== Compounds identified in High Mountain Nilgiri tea leaves (Camellia sinensis) ==

Dry leaves of a Nilgiri tea from southern India, a Camellia sinensis tea usually sold as a black tea, were extracted and analysed by liquid chromatography with tandem mass spectrometry. Compounds were named by matching their fragmentation spectra against reference libraries. The sample belongs to a large survey of foods collected under a shared protocol.

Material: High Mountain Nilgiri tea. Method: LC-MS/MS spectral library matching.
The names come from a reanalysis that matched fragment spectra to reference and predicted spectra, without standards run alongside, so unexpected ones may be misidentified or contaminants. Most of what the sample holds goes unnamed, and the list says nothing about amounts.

• Afzelechin
• Epigallocatechin
• Loliolide
• Phenylalanine
• Theobromine
• Tryptophan
• Tyrosine

The flavan-3-ols epigallocatechin and afzelechin are typical of tea, which is rich in catechins. Theobromine is a methylxanthine related to caffeine, and loliolide is a monoterpenoid lactone that forms when carotenoids break down in leaves.